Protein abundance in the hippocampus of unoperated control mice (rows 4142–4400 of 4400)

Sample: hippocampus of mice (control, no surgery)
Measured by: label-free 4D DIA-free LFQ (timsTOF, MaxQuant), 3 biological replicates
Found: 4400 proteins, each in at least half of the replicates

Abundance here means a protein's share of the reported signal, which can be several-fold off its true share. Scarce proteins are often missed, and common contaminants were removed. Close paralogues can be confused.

Phosphatidylinositol 4,5-bisphosphate 3-kinase catalytic subunit alpha isoform (Pik3ca): 3.8 ppm; Sister chromatid cohesion protein PDS5 homolog A (Pds5a): 3.8 ppm; CD99 antigen-like protein 2 (Cd99l2): 3.8 ppm, seen in 2 of 3; RNA-binding protein 42 (Rbm42): 3.8 ppm, seen in 2 of 3; Tyrosine-protein kinase JAK1 (Jak1): 3.8 ppm; Patatin-like phospholipase domain-containing protein 6 (Pnpla6): 3.8 ppm; Exosome complex component CSL4 (Exosc1): 3.8 ppm; GDP-D-glucose phosphorylase 1 (Gdpgp1): 3.8 ppm; Pre-mRNA-splicing factor RBM22 (Rbm22): 3.7 ppm, seen in 2 of 3; Alpha-methylacyl-CoA racemase (Amacr): 3.7 ppm.
CCR4-NOT transcription complex subunit 3 (Cnot3): 3.7 ppm; GRB2-associated and regulator of MAPK protein (Garem1): 3.7 ppm; Desmoplakin (Dsp): 3.7 ppm; Tyrosine-protein phosphatase non-receptor type 2 (Ptpn2): 3.7 ppm; Spermatogenesis-associated protein 2-like protein (Spata2l): 3.7 ppm, seen in 2 of 3; IgLON family member 5 (Iglon5): 3.7 ppm, seen in 2 of 3; Fibrinogen C domain-containing protein 1 (Fibcd1): 3.7 ppm; Selenocysteine lyase (Scly): 3.7 ppm; Collagen alpha-1(VI) chain (Col6a1): 3.7 ppm, seen in 2 of 3; Lysophospholipid acyltransferase LPCAT4 (Lpcat4): 3.7 ppm, seen in 2 of 3.
Cadherin-9 (Cdh9): 3.7 ppm; D-ribitol-5-phosphate cytidylyltransferase (Crppa): 3.6 ppm, seen in 2 of 3; Regulation of nuclear pre-mRNA domain-containing protein 2 (Rprd2): 3.6 ppm; UDP-N-acetylhexosamine pyrophosphorylase (Uap1): 3.6 ppm, seen in 2 of 3; NF-kappa-B essential modulator (Ikbkg): 3.6 ppm; Laminin subunit alpha-4 (Lama4): 3.6 ppm; Chromogranin-A (Chga): 3.6 ppm; U4/U6 small nuclear ribonucleoprotein Prp4 (Prpf4): 3.6 ppm, seen in 2 of 3; Death-associated protein kinase 1 (Dapk1): 3.6 ppm; E3 ubiquitin-protein ligase AMFR (Amfr): 3.6 ppm.
Glutamate receptor ionotropic, kainate 5 (Grik5): 3.6 ppm; OTU domain-containing protein 4 (Otud4): 3.6 ppm; GSK3B-interacting protein (Gskip): 3.6 ppm, seen in 2 of 3; Aryl hydrocarbon receptor nuclear translocator 2 (Arnt2): 3.5 ppm, seen in 2 of 3; Adaptin ear-binding coat-associated protein 2 (Necap2): 3.5 ppm, seen in 2 of 3; Junctional cadherin 5-associated protein (Jcad): 3.5 ppm; Transmembrane protein 106B (Tmem106b): 3.5 ppm; Mitochondrial thiamine pyrophosphate carrier (Slc25a19): 3.5 ppm, seen in 2 of 3; RUN and FYVE domain-containing protein 1 (Rufy1): 3.5 ppm, seen in 2 of 3; 3-keto-steroid reductase/17-beta-hydroxysteroid dehydrogenase 7 (Hsd17b7): 3.5 ppm, seen in 2 of 3.
Rapamycin-insensitive companion of mTOR (Rictor): 3.5 ppm; Cytochrome P450 2D26 (Cyp2d26/Cyp2d10): 3.5 ppm, seen in 2 of 3; Aspartate beta-hydroxylase domain-containing protein 1 (Asphd1): 3.5 ppm, seen in 2 of 3; Caveolin-1 (Cav1): 3.5 ppm; Proline-, glutamic acid- and leucine-rich protein 1 (Pelp1): 3.5 ppm, seen in 2 of 3; SRA stem-loop-interacting RNA-binding protein, mitochondrial (Slirp): 3.5 ppm, seen in 2 of 3; Beta-crystallin B1 (Crybb1): 3.5 ppm, seen in 2 of 3; Apolipoprotein A-IV (Apoa4): 3.5 ppm, seen in 2 of 3; F-actin-uncapping protein LRRC16A (Carmil1): 3.5 ppm, seen in 2 of 3; Collagen alpha-2(I) chain (Col1a2): 3.5 ppm.
Immunity-related GTPase family M protein 1 (Irgm1): 3.5 ppm, seen in 2 of 3; Large ribosomal subunit protein mL45 (Mrpl45): 3.5 ppm, seen in 2 of 3; R3H domain-containing protein 2 (R3hdm2): 3.5 ppm; Coiled-coil domain-containing protein 90B, mitochondrial (Ccdc90b): 3.4 ppm; Podocalyxin-like protein 2 (Podxl2): 3.4 ppm; Ribosome quality control complex subunit TCF25 (Tcf25): 3.4 ppm, seen in 2 of 3; Rho-related GTP-binding protein RhoF (Rhof): 3.4 ppm, seen in 2 of 3; Beta-1,3-glucosyltransferase (B3glct): 3.4 ppm, seen in 2 of 3; OTU domain-containing protein 7B (Otud7b): 3.4 ppm; Cytochrome P450 7B1 (Cyp7b1): 3.4 ppm.
ADP-ribosylation factor-like protein 5B (Arl5b): 3.4 ppm, seen in 2 of 3; HCLS1-binding protein 3 (Hs1bp3): 3.4 ppm; Sodium-coupled neutral amino acid symporter 2 (Slc38a2): 3.4 ppm; BCL11 transcription factor A (Bcl11a): 3.3 ppm; Endothelial differentiation-related factor 1 (Edf1): 3.3 ppm, seen in 2 of 3; Vacuolar fusion protein MON1 homolog A (Mon1a): 3.3 ppm; Solute carrier family 25 member 16 (Slc25a16): 3.3 ppm; Tetraspanin-14 (Tspan14): 3.3 ppm; Potassium voltage-gated channel subfamily KQT member 3 (Kcnq3): 3.3 ppm, seen in 2 of 3; FYVE, RhoGEF and PH domain-containing protein 4 (Fgd4): 3.3 ppm.
Sulfide:quinone oxidoreductase, mitochondrial (Sqor): 3.3 ppm, seen in 2 of 3; BLOC-1-related complex subunit 6 (Borcs6): 3.3 ppm; Thioredoxin domain-containing protein 9 (Txndc9): 3.3 ppm; Large ribosomal subunit protein bL33m (Mrpl33): 3.3 ppm; Y-box-binding protein 3 (Ybx3): 3.3 ppm; E3 ubiquitin-protein ligase Praja-1 (Pja1): 3.2 ppm; Phosphorylase b kinase regulatory subunit beta (Phkb): 3.2 ppm, seen in 2 of 3; Pumilio homolog 2 (Pum2): 3.2 ppm; Kinesin-like protein KIFC2 (Kifc2): 3.2 ppm; Peroxisomal N(1)-acetyl-spermine/spermidine oxidase (Paox): 3.2 ppm.
F-box/LRR-repeat protein 15 (Fbxl15): 3.2 ppm; Transmembrane and coiled-coil domain protein 3 (Tmcc3): 3.2 ppm; Interleukin-33 (Il33): 3.2 ppm; Junctophilin-1 (Jph1): 3.2 ppm; Glypican-6 (Gpc6): 3.2 ppm; Protein kinase C zeta type (Prkcz): 3.2 ppm; D-glutamate cyclase, mitochondrial (Dglucy): 3.2 ppm; Solute carrier family 25 member 32 (Slc25a32): 3.2 ppm; RUS family member 1 (Rusf1): 3.2 ppm, seen in 2 of 3; Centriolar coiled-coil protein of 110 kDa (Ccp110): 3.2 ppm.
Ganglioside GM2 activator (Gm2a): 3.2 ppm, seen in 2 of 3; E3 ubiquitin-protein ligase synoviolin (Syvn1): 3.2 ppm; Large ribosomal subunit protein bL27m (Mrpl27): 3.1 ppm, seen in 2 of 3; TBC1 domain family member 8B (Tbc1d8b): 3.1 ppm, seen in 2 of 3; Protein phosphatase 1 regulatory subunit 37 (Ppp1r37): 3.1 ppm; ATP-binding cassette sub-family D member 2 (Abcd2): 3.1 ppm; Metal transporter CNNM1 (Cnnm1): 3.1 ppm, seen in 2 of 3; Vasodilator-stimulated phosphoprotein (Vasp): 3.1 ppm; Nucleosome assembly protein 1-like 5 (Nap1l5): 3.1 ppm, seen in 2 of 3; CUE domain-containing protein 2 (Cuedc2): 3.1 ppm, seen in 2 of 3.
Solute carrier family 15 member 2 (Slc15a2): 3.1 ppm, seen in 2 of 3; Kelch-like protein 3 (Klhl3): 3 ppm, seen in 2 of 3; Capping protein-inhibiting regulator of actin dynamics (Cracd): 3 ppm; SLIT and NTRK-like protein 5 (Slitrk5): 3 ppm, seen in 2 of 3; BMP/retinoic acid-inducible neural-specific protein 2 (Brinp2): 3 ppm; Protein FAM110B (Fam110b): 3 ppm; 1-phosphatidylinositol 3-phosphate 5-kinase (Pikfyve): 3 ppm, seen in 2 of 3; Transcription elongation factor SPT6 (Supt6h): 3 ppm, seen in 2 of 3; Shiftless antiviral inhibitor of ribosomal frameshifting protein homolog (Shfl): 3 ppm, seen in 2 of 3; Alanine--tRNA ligase, mitochondrial (Aars2): 3 ppm.
Anaphase-promoting complex subunit 4 (Anapc4): 3 ppm; Immunoglobulin superfamily containing leucine-rich repeat protein 2 (Islr2): 2.9 ppm; Transmembrane protein 186 (Tmem186): 2.9 ppm, seen in 2 of 3; A-kinase anchor protein 8 (Akap8): 2.9 ppm, seen in 2 of 3; Ankyrin repeat and IBR domain-containing protein 1 (Ankib1): 2.9 ppm, seen in 2 of 3; Testican-1 (Spock1/Spock3): 2.9 ppm, seen in 2 of 3; Sprouty-related, EVH1 domain-containing protein 2 (Spred2): 2.9 ppm, seen in 2 of 3; Vitronectin (Vtn): 2.9 ppm; Ubiquitin thioesterase OTUB2 (Otub2): 2.8 ppm; mRNA (2'-O-methyladenosine-N(6)-)-methyltransferase (Pcif1): 2.8 ppm.
Activity-regulated cytoskeleton-associated protein (Arc): 2.8 ppm; AMSH-like protease (Stambpl1): 2.8 ppm, seen in 2 of 3; RAC-beta serine/threonine-protein kinase (Akt2): 2.8 ppm, seen in 2 of 3; Lysosomal phospholipase A and acyltransferase (Pla2g15): 2.8 ppm, seen in 2 of 3; D-aminoacyl-tRNA deacylase 2 (Dtd2): 2.8 ppm, seen in 2 of 3; SUN domain-containing protein 1 (Sun1): 2.8 ppm; Lysosomal acid phosphatase (Acp2): 2.8 ppm, seen in 2 of 3; Myosin light chain 1/3, skeletal muscle isoform (Myl1/Myl3): 2.7 ppm, seen in 2 of 3; Delta and Notch-like epidermal growth factor-related receptor (Dner): 2.7 ppm, seen in 2 of 3; Suppressor of IKBKE 1 (Sike1): 2.7 ppm, seen in 2 of 3.
Lebercilin (Lca5): 2.7 ppm; Etoposide-induced protein 2.4 (Ei24): 2.7 ppm, seen in 2 of 3; Osmosensitive cation channel TMEM63C (Tmem63c): 2.7 ppm, seen in 2 of 3; Guanine nucleotide exchange factor DBS (Mcf2l): 2.7 ppm; Plexin domain-containing protein 2 (Plxdc2): 2.7 ppm, seen in 2 of 3; Semaphorin-4B (Sema4b): 2.7 ppm, seen in 2 of 3; Threonine synthase-like 2 (Thnsl2): 2.7 ppm, seen in 2 of 3; BAG family molecular chaperone regulator 1 (Bag1): 2.7 ppm; Nuclear receptor-interacting protein 3 (Nrip3): 2.7 ppm, seen in 2 of 3; WD repeat-containing protein 18 (Wdr18): 2.7 ppm, seen in 2 of 3.
Peptidyl-prolyl cis-trans isomerase-like 3 (Ppil3): 2.7 ppm; Vesicle transport protein USE1 (Use1): 2.6 ppm, seen in 2 of 3; 5-hydroxymethyl-dUMP N-hydrolase (Dnph1): 2.6 ppm; Target of rapamycin complex 2 subunit MAPKAP1 (Mapkap1): 2.6 ppm; MAM domain-containing glycosylphosphatidylinositol anchor protein 1 (Mdga1): 2.6 ppm, seen in 2 of 3; Ephrin type-A receptor 5 (Epha5): 2.6 ppm; Alpha-taxilin (Txlna): 2.6 ppm, seen in 2 of 3; Alpha-globin transcription factor CP2 (Tfcp2): 2.5 ppm; Krev interaction trapped protein 1 (Krit1): 2.5 ppm, seen in 2 of 3; Phospholipase A and acyltransferase 3 (Plaat3): 2.5 ppm, seen in 2 of 3.
E3 ubiquitin-protein ligase RNF34 (Rnf34): 2.5 ppm, seen in 2 of 3; Putative divalent cation/proton antiporter TMEM165 (Tmem165): 2.5 ppm, seen in 2 of 3; BLOC-1-related complex subunit 7 (Borcs7): 2.5 ppm, seen in 2 of 3; Actin-binding LIM protein 3 (Ablim3): 2.5 ppm; GATOR1 complex protein DEPDC5 (Depdc5): 2.5 ppm; Vezatin (Vezt): 2.5 ppm; AT-rich interactive domain-containing protein 1B (Arid1b): 2.5 ppm, seen in 2 of 3; Coxsackievirus and adenovirus receptor homolog (Cxadr): 2.5 ppm, seen in 2 of 3; SLIT and NTRK-like protein 3 (Slitrk3): 2.5 ppm, seen in 2 of 3; SLIT-ROBO Rho GTPase-activating protein 1 (Srgap1): 2.5 ppm, seen in 2 of 3.
Multiple C2 and transmembrane domain-containing protein 1 (Mctp1): 2.5 ppm; Zinc finger MYM-type protein 3 (Zmym3): 2.4 ppm, seen in 2 of 3; General transcription factor IIF subunit 2 (Gtf2f2): 2.4 ppm, seen in 2 of 3; Potassium voltage-gated channel subfamily A member 6 (Kcna6): 2.4 ppm; Transmembrane protein 143 (Tmem143): 2.4 ppm, seen in 2 of 3; FHF complex subunit HOOK interacting protein 2A (Fhip2a): 2.3 ppm, seen in 2 of 3; Beta-1,4 N-acetylgalactosaminyltransferase 1 (B4galnt1): 2.3 ppm; Syndecan-3 (Sdc3): 2.3 ppm, seen in 2 of 3; Cohesin subunit SA-2 (Stag2/Stag1): 2.3 ppm, seen in 2 of 3; Coiled-coil domain-containing protein 85C (Ccdc85c): 2.3 ppm.
Small ribosomal subunit protein uS10m (Mrps10): 2.3 ppm, seen in 2 of 3; Transmembrane protein 229A (Tmem229a): 2.3 ppm, seen in 2 of 3; Voltage-gated inwardly rectifying potassium channel KCNH7 (Kcnh7): 2.3 ppm; Ribosomal biogenesis protein LAS1L (Las1l): 2.3 ppm, seen in 2 of 3; SRSF protein kinase 1 (Srpk1): 2.3 ppm, seen in 2 of 3; Beta-2-syntrophin (Sntb2): 2.2 ppm, seen in 2 of 3; Protein ELYS (Ahctf1): 2.2 ppm, seen in 2 of 3; Tuftelin-interacting protein 11 (Tfip11): 2.2 ppm; Mitochondrial ubiquitin ligase activator of NFKB 1 (Mul1): 2.2 ppm, seen in 2 of 3; Nonsense-mediated mRNA decay factor SMG8 (Smg8): 2.2 ppm.
RWD domain-containing protein 2A (Rwdd2a): 2.2 ppm, seen in 2 of 3; Leucine-rich repeat and calponin homology domain-containing protein 2 (Lrch2): 2.2 ppm; Serine/threonine-protein kinase 25 (Stk25): 2.2 ppm, seen in 2 of 3; Peroxisomal acyl-coenzyme A oxidase 3 (Acox3): 2.2 ppm; Beta-catenin-like protein 1 (Ctnnbl1): 2.2 ppm; Coiled-coil and C2 domain-containing protein 1B (Cc2d1b): 2.2 ppm, seen in 2 of 3; Sperm-associated antigen 7 (Spag7): 2.2 ppm, seen in 2 of 3; Frataxin, mitochondrial (Fxn): 2.2 ppm, seen in 2 of 3; Polymerase delta-interacting protein 3 (Poldip3): 2.2 ppm, seen in 2 of 3; Zinc phosphodiesterase ELAC protein 2 (Elac2): 2.2 ppm, seen in 2 of 3.
Lysosomal Pro-X carboxypeptidase (Prcp): 2.2 ppm; Microtubule-associated serine/threonine-protein kinase 2 (Mast2): 2.1 ppm; Pannexin-2 (Panx2): 2.1 ppm, seen in 2 of 3; Gigaxonin (Gan): 2.1 ppm, seen in 2 of 3; E3 ubiquitin-protein ligase ARIH2 (Arih2): 2.1 ppm, seen in 2 of 3; KICSTOR complex protein ITFG2 (Itfg2): 2.1 ppm, seen in 2 of 3; Lysosomal-trafficking regulator (Lyst): 2.1 ppm; Complement C4-B (C4b): 2.1 ppm; Phosphatidylinositol-3,5-bisphosphate 3-phosphatase MTMR3 (Mtmr3): 2.1 ppm, seen in 2 of 3; Inter-alpha-trypsin inhibitor heavy chain H3 (Itih3): 2 ppm.
Calcium-responsive transactivator (Ss18l1): 2 ppm, seen in 2 of 3; Myotubularin-related protein 13 (Sbf2): 2 ppm, seen in 2 of 3; Haptoglobin (Hp): 2 ppm, seen in 2 of 3; Leucine-rich repeat transmembrane protein FLRT3 (Flrt3): 2 ppm, seen in 2 of 3; E3 ubiquitin-protein ligase BRE1A (Rnf20): 2 ppm; Neural proliferation differentiation and control protein 1 (Npdc1): 2 ppm, seen in 2 of 3; Cerebellin-4 (Cbln4): 2 ppm, seen in 2 of 3; N-acetylgalactosamine-6-sulfatase (Galns): 2 ppm, seen in 2 of 3; Sodium channel regulatory subunit beta-4 (Scn4b): 1.9 ppm, seen in 2 of 3; E3 ubiquitin-protein ligase KCMF1 (Kcmf1): 1.9 ppm.
5'-AMP-activated protein kinase subunit beta-1 (Prkab1): 1.9 ppm; Cleavage and polyadenylation specificity factor subunit 3 (Cpsf3): 1.9 ppm; Unconventional myosin-Ib (Myo1b): 1.9 ppm, seen in 2 of 3; Alkaline phosphatase, tissue-nonspecific isozyme (Alpl): 1.9 ppm; Type II inositol 1,4,5-trisphosphate 5-phosphatase (Inpp5b): 1.9 ppm, seen in 2 of 3; Single-strand selective monofunctional uracil DNA glycosylase (Smug1): 1.9 ppm, seen in 2 of 3; Annexin A1 (Anxa1): 1.9 ppm, seen in 2 of 3; Vacuolar ATPase assembly protein VMA12 (Vma12): 1.9 ppm, seen in 2 of 3; Zinc finger protein-like 1 (Zfpl1): 1.8 ppm, seen in 2 of 3; NADH dehydrogenase (ubiquinone) complex I, assembly factor 6 (Ndufaf6): 1.8 ppm, seen in 2 of 3.
Eukaryotic peptide chain release factor GTP-binding subunit ERF3B (Gspt2): 1.8 ppm, seen in 2 of 3; Protein misato homolog 1 (Msto1): 1.8 ppm; Chromosome alignment-maintaining phosphoprotein 1 (Champ1): 1.8 ppm, seen in 2 of 3; Trans-1,2-dihydrobenzene-1,2-diol dehydrogenase (Dhdh): 1.8 ppm, seen in 2 of 3; NAD-dependent protein deacetylase sirtuin-3 (Sirt3): 1.8 ppm, seen in 2 of 3; Ubiquinol-cytochrome c reductase complex assembly factor 5 (Uqcc5): 1.7 ppm, seen in 2 of 3; Calcium homeostasis modulator protein 5 (Calhm5): 1.7 ppm, seen in 2 of 3; Vesicle-associated membrane protein 8 (Vamp8): 1.7 ppm, seen in 2 of 3; Trafficking protein particle complex subunit 14 (Trappc14): 1.7 ppm, seen in 2 of 3; Lipid scramblase CLPTM1L (Clptm1l): 1.7 ppm, seen in 2 of 3.
Tyrosine-protein kinase receptor TYRO3 (Tyro3): 1.7 ppm, seen in 2 of 3; Sec1 family domain-containing protein 2 (Scfd2): 1.7 ppm, seen in 2 of 3; ATP-dependent RNA helicase DHX29 (Dhx29): 1.6 ppm, seen in 2 of 3; Rap guanine nucleotide exchange factor-like 1 (Rapgefl1): 1.6 ppm, seen in 2 of 3; Anaphase-promoting complex subunit 7 (Anapc7): 1.6 ppm, seen in 2 of 3; Protein disulfide isomerase Creld2 (Creld2): 1.6 ppm, seen in 2 of 3; Protein ARK2N (Ark2n): 1.5 ppm; Autophagy-related protein 13 (Atg13): 1.5 ppm, seen in 2 of 3; Ras association domain-containing protein 2 (Rassf2): 1.5 ppm, seen in 2 of 3; UPF0462 protein C4orf33 homolog (D3Ertd751e): 1.5 ppm, seen in 2 of 3.
Syntaxin-18 (Stx18): 1.4 ppm, seen in 2 of 3; Folate receptor alpha (Folr1): 1.4 ppm, seen in 2 of 3; Cathepsin Z (Ctsz): 1.4 ppm, seen in 2 of 3; SWI/SNF-related matrix-associated actin-dependent regulator of chromatin subfamily A-like protein 1 (Smarcal1): 1.3 ppm, seen in 2 of 3; CUB and sushi domain-containing protein 1 (Csmd1/Csmd3): 1.3 ppm, seen in 2 of 3; RNA cytidine acetyltransferase (Nat10): 1.3 ppm, seen in 2 of 3; Oligophrenin-1 (Ophn1): 1.3 ppm, seen in 2 of 3; Transmembrane protein 209 (Tmem209): 1.2 ppm, seen in 2 of 3; Contactin-associated protein like 5-1 (Cntnap5a/Cntnap5b): 1.2 ppm, seen in 2 of 3; PDZ and LIM domain protein 4 (Pdlim4): 1.2 ppm, seen in 2 of 3.
Desmin (Des): 1.2 ppm, seen in 2 of 3; [F-actin]-monooxygenase MICAL1 (Mical1): 1.2 ppm, seen in 2 of 3; Small integral membrane protein 8 (Smim8): 1 ppm, seen in 2 of 3; Small ribosomal subunit protein mS31 (Mrps31): 0.96 ppm, seen in 2 of 3; RNA-binding protein 4 (Rbm4): 0.94 ppm, seen in 2 of 3; Small ribosomal subunit protein mS26 (Mrps26): 0.91 ppm, seen in 2 of 3; FERM domain-containing protein 5 (Frmd5): 0.72 ppm, seen in 2 of 3; tRNA wybutosine-synthesizing protein 5 (Tyw5): 0.7 ppm, seen in 2 of 3; Asc-type amino acid transporter 1 (Slc7a10): 0.6 ppm, seen in 2 of 3.